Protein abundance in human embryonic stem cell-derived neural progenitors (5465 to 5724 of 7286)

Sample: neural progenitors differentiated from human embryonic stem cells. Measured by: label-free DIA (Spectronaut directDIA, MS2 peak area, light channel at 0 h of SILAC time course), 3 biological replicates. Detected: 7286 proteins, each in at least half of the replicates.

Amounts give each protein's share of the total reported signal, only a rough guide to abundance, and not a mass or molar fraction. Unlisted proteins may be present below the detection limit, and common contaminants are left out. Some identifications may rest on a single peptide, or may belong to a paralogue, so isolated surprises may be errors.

5465. INPP5B, Type II inositol 1,4,5-trisphosphate 5-phosphatase | 12 ppm
5466. C1orf174, UPF0688 protein C1orf174 | 12 ppm
5467. CHTF8, Chromosome transmission fidelity protein 8 homolog | 12 ppm
5468. RING1, E3 ubiquitin-protein ligase RING1 | 12 ppm
5469. ATAD5, ATPase family AAA domain-containing protein 5 | 12 ppm
5470. SELENOT, Thioredoxin reductase-like selenoprotein T | 12 ppm
5471. MTMR12, Myotubularin-related protein 12 | 12 ppm
5472. SYT1, Synaptotagmin-1 | 12 ppm
5473. MAFF, Transcription factor MafF | 12 ppm
5474. MPV17L2, Mpv17-like protein 2 | 12 ppm
5475. SIX5, Homeobox protein SIX5 | 12 ppm
5476. CAMLG, Guided entry of tail-anchored proteins factor CAMLG | 12 ppm
5477. PPP2R2D, Serine/threonine-protein phosphatase 2A 55 kDa regulatory subunit B delta isoform | 12 ppm
5478. RINT1, RAD50-interacting protein 1 | 12 ppm
5479. METTL17, Ribosome assembly protein METTL17, mitochondrial | 12 ppm
5480. MYCBP2, E3 ubiquitin-protein ligase MYCBP2 | 12 ppm
5481. MTCL3, Microtubule cross-linking factor 3 | 12 ppm
5482. POLR1F, DNA-directed RNA polymerase I subunit RPA43 | 12 ppm
5483. NUB1, NEDD8 ultimate buster 1 | 12 ppm
5484. IFT122, Intraflagellar transport protein 122 homolog | 12 ppm
5485. GFRA1, GDNF family receptor alpha-1 | 12 ppm
5486. BDH1, D-beta-hydroxybutyrate dehydrogenase, mitochondrial | 12 ppm
5487. SLC15A3, Solute carrier family 15 member 3 | 12 ppm
5488. ARHGAP21, Rho GTPase-activating protein 21 | 12 ppm
5489. HYCC1, Hyccin | 12 ppm
5490. TXNDC15, Thioredoxin domain-containing protein 15 | 12 ppm
5491. DHX34, Probable ATP-dependent RNA helicase DHX34 | 12 ppm
5492. ZNF385A, Zinc finger protein 385A | 12 ppm
5493. CUEDC1, CUE domain-containing protein 1 | 12 ppm
5494. NOTCH1, Neurogenic locus notch homolog protein 1 | 12 ppm
5495. PAPOLG, Poly(A) polymerase gamma | 12 ppm
5496. HSD17B8, (3R)-3-hydroxyacyl-CoA dehydrogenase | 12 ppm
5497. ABCC1, Multidrug resistance-associated protein 1 | 12 ppm
5498. WWP1, NEDD4-like E3 ubiquitin-protein ligase WWP1 | 12 ppm
5499. CASC3, Protein CASC3 | 12 ppm
5500. SDHAF2, Succinate dehydrogenase assembly factor 2, mitochondrial | 12 ppm
5501. GATAD1, GATA zinc finger domain-containing protein 1 | 12 ppm
5502. NRBF2, Nuclear receptor-binding factor 2 | 12 ppm
5503. COQ7, NADPH-dependent 3-demethoxyubiquinone 3-hydroxylase, mitochondrial | 12 ppm
5504. APIP, Methylthioribulose-1-phosphate dehydratase | 12 ppm
5505. MBD1, Methyl-CpG-binding domain protein 1 | 12 ppm
5506. GOLGB1, Golgin subfamily B member 1 | 12 ppm
5507. ATP2C1, Calcium-transporting ATPase type 2C member 1 | 12 ppm
5508. GAB1, GRB2-associated-binding protein 1 | 12 ppm
5509. CD200, OX-2 membrane glycoprotein | 12 ppm
5510. ZNF146, Zinc finger protein OZF | 12 ppm
5511. PLA2G15, Lysosomal phospholipase A and acyltransferase | 12 ppm
5512. MTRR, Methionine synthase reductase | 12 ppm
5513. GAN, Gigaxonin | 12 ppm
5514. TIMM10B, Mitochondrial import inner membrane translocase subunit Tim10 B | 12 ppm
5515. S100A16, Protein S100-A16 | 12 ppm
5516. SERPINB6, Serpin B6 | 12 ppm
5517. KATNB1, Katanin p80 WD40 repeat-containing subunit B1 | 12 ppm
5518. BLM, RecQ-like DNA helicase BLM | 12 ppm
5519. FGFR1, Fibroblast growth factor receptor 1 | 12 ppm
5520. ZSCAN18, Zinc finger and SCAN domain-containing protein 18 | 12 ppm
5521. SIDT2, SID1 transmembrane family member 2 | 12 ppm
5522. CCDC92, Coiled-coil domain-containing protein 92 | 12 ppm
5523. AGPAT5, 1-acyl-sn-glycerol-3-phosphate acyltransferase epsilon | 12 ppm
5524. TMEM223, Transmembrane protein 223 | 12 ppm
5525. MRI1, Methylthioribose-1-phosphate isomerase | 12 ppm
5526. INF2, Inverted formin-2 | 12 ppm
5527. ZNHIT2, Zinc finger HIT domain-containing protein 2 | 12 ppm
5528. CCDC88A, Girdin | 12 ppm
5529. ATG101, Autophagy-related protein 101 | 12 ppm
5530. TTC21B, Tetratricopeptide repeat protein 21B | 12 ppm
5531. NKTR, NK-tumor recognition protein | 12 ppm
5532. TAF5, Transcription initiation factor TFIID subunit 5 | 12 ppm
5533. LHFPL2, LHFPL tetraspan subfamily member 2 protein | 12 ppm
5534. ZBTB8OS, Protein archease | 12 ppm
5535. ERGIC2, Endoplasmic reticulum-Golgi intermediate compartment protein 2 | 12 ppm
5536. NMT2, Glycylpeptide N-tetradecanoyltransferase 2 | 12 ppm
5537. SDR39U1, Epimerase family protein SDR39U1 | 12 ppm
5538. NOL4L, Nucleolar protein 4-like | 12 ppm
5539. SGSH, N-sulphoglucosamine sulphohydrolase | 12 ppm
5540. GPAT4, Glycerol-3-phosphate acyltransferase 4 | 12 ppm
5541. ESS2, Splicing factor ESS-2 homolog | 12 ppm
5542. QPCTL, Glutaminyl-peptide cyclotransferase-like protein | 12 ppm
5543. TMEFF1, Tomoregulin-1 | 12 ppm
5544. DCAF11, DDB1- and CUL4-associated factor 11 | 12 ppm
5545. MAP7D3, MAP7 domain-containing protein 3 | 12 ppm
5546. PTOV1, Prostate tumor-overexpressed gene 1 protein | 12 ppm
5547. CEP192, Centrosomal protein of 192 kDa | 12 ppm
5548. OSBPL5, Oxysterol-binding protein-related protein 5 | 12 ppm
5549. EXT2, Exostosin-2 | 12 ppm
5550. ZDHHC20, Palmitoyltransferase ZDHHC20 | 12 ppm
5551. BMPR1A, Bone morphogenetic protein receptor type-1A | 12 ppm
5552. KLF3, Krueppel-like factor 3 | 12 ppm
5553. ZEB1, Zinc finger E-box-binding homeobox 1 | 12 ppm
5554. MGAT1, Alpha-1,3-mannosyl-glycoprotein 2-beta-N-acetylglucosaminyltransferase | 12 ppm
5555. RNF149, E3 ubiquitin-protein ligase RNF149 | 12 ppm
5556. INO80E, INO80 complex subunit E | 12 ppm
5557. XPA, DNA repair protein complementing XP-A cells | 12 ppm
5558. NSUN6, tRNA (cytosine(72)-C(5))-methyltransferase NSUN6 | 12 ppm
5559. CD2AP, CD2-associated protein | 12 ppm
5560. KDM1B, Lysine-specific histone demethylase 2 | 12 ppm
5561. PTX3, Pentraxin-related protein PTX3 | 12 ppm
5562. PARS2, Probable proline--tRNA ligase, mitochondrial | 12 ppm
5563. HGSNAT, Heparan-alpha-glucosaminide N-acetyltransferase | 12 ppm
5564. PTGFRN, Prostaglandin F2 receptor negative regulator | 12 ppm
5565. ISOC2, Isochorismatase domain-containing protein 2 | 12 ppm
5566. HOXB5, Homeobox protein Hox-B5 | 12 ppm
5567. FBXO28, F-box only protein 28 | 12 ppm
5568. KMT2A, Histone-lysine N-methyltransferase 2A | 12 ppm
5569. BCL2, Apoptosis regulator Bcl-2 | 12 ppm
5570. ANGEL2, Protein angel homolog 2 | 12 ppm
5571. KIAA0930, Uncharacterized protein KIAA0930 | 12 ppm
5572. BMP2K, BMP-2-inducible protein kinase | 12 ppm
5573. XRN1, 5'-3' exoribonuclease 1 | 12 ppm
5574. C16orf87, UPF0547 protein C16orf87 | 12 ppm
5575. LSAMP, Limbic system-associated membrane protein | 12 ppm
5576. NCOA2, Nuclear receptor coactivator 2 | 12 ppm
5577. AIRIM, AFG2-interacting ribosome maturation factor | 12 ppm
5578. MAP4K3, Mitogen-activated protein kinase kinase kinase kinase 3 | 12 ppm
5579. NCS1, Neuronal calcium sensor 1 | 12 ppm
5580. RPS6KB1, Ribosomal protein S6 kinase beta-1 | 12 ppm
5581. EPHB4, Ephrin type-B receptor 4 | 11 ppm
5582. APBB2, Amyloid beta precursor protein binding family B member 2 | 11 ppm
5583. THADA, tRNA (32-2'-O)-methyltransferase regulator THADA | 11 ppm
5584. STIM2, Stromal interaction molecule 2 | 11 ppm
5585. COG3, Conserved oligomeric Golgi complex subunit 3 | 11 ppm
5586. RNF34, E3 ubiquitin-protein ligase RNF34 | 11 ppm
5587. GOLGA5, Golgin subfamily A member 5 | 11 ppm
5588. EXD2, Exonuclease 3'-5' domain-containing protein 2 | 11 ppm
5589. MBTD1, MBT domain-containing protein 1 | 11 ppm
5590. F8A1, 40-kDa huntingtin-associated protein | 11 ppm
5591. CLASRP, CLK4-associating serine/arginine rich protein | 11 ppm
5592. TMEM38B, Trimeric intracellular cation channel type B | 11 ppm
5593. ZNF629, Zinc finger protein 629 | 11 ppm
5594. GSTCD, Glutathione S-transferase C-terminal domain-containing protein | 11 ppm
5595. HNF1B, Hepatocyte nuclear factor 1-beta | 11 ppm
5596. GMEB1, Glucocorticoid modulatory element-binding protein 1 | 11 ppm
5597. CENPU, Centromere protein U | 11 ppm
5598. COX19, Cytochrome c oxidase assembly protein COX19 | 11 ppm
5599. PTGR2, Prostaglandin reductase 2 | 11 ppm
5600. RANGRF, Ran guanine nucleotide release factor | 11 ppm
5601. LIPE, Hormone-sensitive lipase | 11 ppm
5602. STX2, Syntaxin-2 | 11 ppm
5603. PHYH, Phytanoyl-CoA dioxygenase, peroxisomal | 11 ppm
5604. MGMT, Methylated-DNA--protein-cysteine methyltransferase | 11 ppm
5605. POLRMT, DNA-directed RNA polymerase, mitochondrial | 11 ppm
5606. KLHL42, Kelch-like protein 42 | 11 ppm
5607. MT1F, Metallothionein-1F | 11 ppm
5608. PIKFYVE, 1-phosphatidylinositol 3-phosphate 5-kinase | 11 ppm
5609. TRIM5, Tripartite motif-containing protein 5 | 11 ppm
5610. KCTD1, BTB/POZ domain-containing protein KCTD1 | 11 ppm
5611. TCF20, Transcription factor 20 | 11 ppm
5612. CBR4, 3-oxoacyl-[acyl-carrier-protein] reductase | 11 ppm
5613. DUSP11, RNA/RNP complex-1-interacting phosphatase | 11 ppm
5614. CPXM1, Probable carboxypeptidase X1 | 11 ppm
5615. ELAVL3, ELAV-like protein 3 | 11 ppm
5616. SLC5A6, Sodium-dependent multivitamin transporter | 11 ppm
5617. NR2C2AP, Nuclear receptor 2C2-associated protein | 11 ppm
5618. KIF20B, Kinesin-like protein KIF20B | 11 ppm
5619. NAF1, H/ACA ribonucleoprotein complex non-core subunit NAF1 | 11 ppm
5620. MIDEAS, Mitotic deacetylase-associated SANT domain protein | 11 ppm
5621. NBEA, Neurobeachin | 11 ppm
5622. AMACR, Alpha-methylacyl-CoA racemase | 11 ppm
5623. GRB10, Growth factor receptor-bound protein 10 | 11 ppm
5624. FBXL20, F-box/LRR-repeat protein 20 | 11 ppm
5625. STX10, Syntaxin-10 | 11 ppm
5626. PRKAG2, 5'-AMP-activated protein kinase subunit gamma-2 | 11 ppm
5627. MCRS1, Microspherule protein 1 | 11 ppm
5628. GALT, Galactose-1-phosphate uridylyltransferase | 11 ppm
5629. S1PR1, Sphingosine 1-phosphate receptor 1 | 11 ppm
5630. USP36, Ubiquitin carboxyl-terminal hydrolase 36 | 11 ppm
5631. HMGXB4, HMG domain-containing protein 4 | 11 ppm
5632. DNLZ, DNL-type zinc finger protein | 11 ppm
5633. ZDHHC3, Palmitoyltransferase ZDHHC3 | 11 ppm
5634. PRKCD, Protein kinase C delta type | 11 ppm
5635. FADD, FAS-associated death domain protein | 11 ppm
5636. RGS12, Regulator of G-protein signaling 12 | 11 ppm
5637. MAGI1, Membrane-associated guanylate kinase, WW and PDZ domain-containing protein 1 | 11 ppm
5638. GLT8D1, Glycosyltransferase 8 domain-containing protein 1 | 11 ppm
5639. ID3, DNA-binding protein inhibitor ID-3 | 11 ppm
5640. PHKA2, Phosphorylase b kinase regulatory subunit alpha, liver isoform | 11 ppm
5641. AFAP1, Actin filament-associated protein 1 | 11 ppm
5642. ZFC3H1, Zinc finger C3H1 domain-containing protein | 11 ppm
5643. TTF2, Transcription termination factor 2 | 11 ppm
5644. ZDHHC13, Palmitoyltransferase ZDHHC13 | 11 ppm
5645. ANAPC10, Anaphase-promoting complex subunit 10 | 11 ppm
5646. FAIM, Fas apoptotic inhibitory molecule 1 | 11 ppm
5647. PPP2R5A, Serine/threonine-protein phosphatase 2A 56 kDa regulatory subunit alpha isoform | 11 ppm
5648. DNAJC5, DnaJ homolog subfamily C member 5 | 11 ppm
5649. CENPK, Centromere protein K | 11 ppm
5650. NKAP, NF-kappa-B-activating protein | 11 ppm
5651. NARF, Nuclear prelamin A recognition factor | 11 ppm
5652. NUFIP1, FMR1-interacting protein NUFIP1 | 11 ppm
5653. CCNL1, Cyclin-L1 | 11 ppm
5654. CHM, Rab proteins geranylgeranyltransferase component A 1 | 11 ppm
5655. UTP23, rRNA-processing protein UTP23 homolog | 11 ppm
5656. RNF169, E3 ubiquitin-protein ligase RNF169 | 11 ppm
5657. ETV6, Transcription factor ETV6 | 11 ppm
5658. RELL1, RELT-like protein 1 | 11 ppm
5659. BTBD2, BTB/POZ domain-containing protein 2 | 11 ppm
5660. FBLIM1, Filamin-binding LIM protein 1 | 11 ppm
5661. GPATCH11, G patch domain-containing protein 11 | 11 ppm
5662. CUTC, Copper homeostasis protein cutC homolog | 11 ppm
5663. MED8, Mediator of RNA polymerase II transcription subunit 8 | 11 ppm
5664. GDAP2, Ganglioside-induced differentiation-associated protein 2 | 11 ppm
5665. HERC2, E3 ubiquitin-protein ligase HERC2 | 11 ppm
5666. PIAS1, E3 SUMO-protein ligase PIAS1 | 11 ppm
5667. PAM, Peptidyl-glycine alpha-amidating monooxygenase | 11 ppm
5668. ZNF273, Zinc finger protein 273 | 11 ppm
5669. CAMK4, Calcium/calmodulin-dependent protein kinase type IV | 11 ppm
5670. CAVIN1, Caveolae-associated protein 1 | 11 ppm
5671. RNF4, E3 ubiquitin-protein ligase RNF4 | 11 ppm
5672. PPP1R21, Protein phosphatase 1 regulatory subunit 21 | 11 ppm
5673. VMA22, Vacuolar ATPase assembly protein VMA22 | 11 ppm
5674. HEMK2, Methyltransferase HEMK2 | 11 ppm
5675. FAM177A1, Protein FAM177A1 | 11 ppm
5676. SERINC1, Serine incorporator 1 | 11 ppm
5677. MNT, Max-binding protein MNT | 11 ppm
5678. TRIM44, Tripartite motif-containing protein 44 | 11 ppm
5679. WEE1, Wee1-like protein kinase | 11 ppm
5680. FAM76A, Protein FAM76A | 11 ppm
5681. CBFA2T2, Protein CBFA2T2 | 11 ppm
5682. YPEL5, Protein yippee-like 5 | 11 ppm
5683. WDR13, WD repeat-containing protein 13 | 11 ppm
5684. RIPOR1, Rho family-interacting cell polarization regulator 1 | 11 ppm
5685. ARHGEF18, Rho guanine nucleotide exchange factor 18 | 11 ppm
5686. CCDC106, Coiled-coil domain-containing protein 106 | 11 ppm
5687. JADE1, Protein Jade-1 | 11 ppm
5688. CRCP, DNA-directed RNA polymerase III subunit RPC9 | 11 ppm
5689. MCAT, Malonyl-CoA-acyl carrier protein transacylase, mitochondrial | 11 ppm
5690. PAXIP1, PAX-interacting protein 1 | 11 ppm
5691. GOLM2, Protein GOLM2 | 11 ppm
5692. KDM8, Bifunctional peptidase and arginyl-hydroxylase JMJD5 | 11 ppm
5693. ELAVL4, ELAV-like protein 4 | 11 ppm
5694. SLC1A4, Neutral amino acid transporter A | 11 ppm
5695. SFXN5, Sideroflexin-5 | 11 ppm
5696. RNF31, E3 ubiquitin-protein ligase RNF31 | 11 ppm
5697. TAF6L, TAF6-like RNA polymerase II p300/CBP-associated factor-associated factor 65 kDa subunit 6L | 11 ppm
5698. COX15, Heme A synthase COX15 | 11 ppm
5699. NUDT8, Mitochondrial coenzyme A diphosphatase NUDT8 | 11 ppm
5700. GRAMD4, GRAM domain-containing protein 4 | 11 ppm
5701. CDK19, Cyclin-dependent kinase 19 | 11 ppm
5702. CMTM7, CKLF-like MARVEL transmembrane domain-containing protein 7 | 11 ppm
5703. FIGN, Fidgetin | 11 ppm
5704. GOLPH3L, Golgi phosphoprotein 3-like | 11 ppm
5705. RETREG2, Reticulophagy regulator 2 | 11 ppm
5706. STK33, Serine/threonine-protein kinase 33 | 11 ppm
5707. HDAC4, Histone deacetylase 4 | 11 ppm
5708. NAXD, ATP-dependent (S)-NAD(P)H-hydrate dehydratase | 11 ppm
5709. ZNF691, Zinc finger protein 691 | 11 ppm
5710. MTFP1, Mitochondrial fission process protein 1 | 11 ppm
5711. POLI, DNA polymerase iota | 11 ppm
5712. TUFT1, Tuftelin | 11 ppm
5713. ATF7, Cyclic AMP-dependent transcription factor ATF-7 | 11 ppm
5714. DNA2, DNA replication ATP-dependent helicase/nuclease DNA2 | 11 ppm
5715. BRPF1, Peregrin | 11 ppm
5716. GMIP, GEM-interacting protein | 11 ppm
5717. SERPING1, Plasma protease C1 inhibitor | 11 ppm
5718. CENPB, Major centromere autoantigen B | 11 ppm
5719. PLCD3, 1-phosphatidylinositol 4,5-bisphosphate phosphodiesterase delta-3 | 11 ppm
5720. BBC3, Bcl-2-binding component 3, isoforms 1/2 | 11 ppm
5721. PSD3, PH and SEC7 domain-containing protein 3 | 11 ppm
5722. ZBTB2, Zinc finger and BTB domain-containing protein 2 | 11 ppm
5723. NRDE2, Nuclear exosome regulator NRDE2 | 11 ppm
5724. BANP, Protein BANP | 11 ppm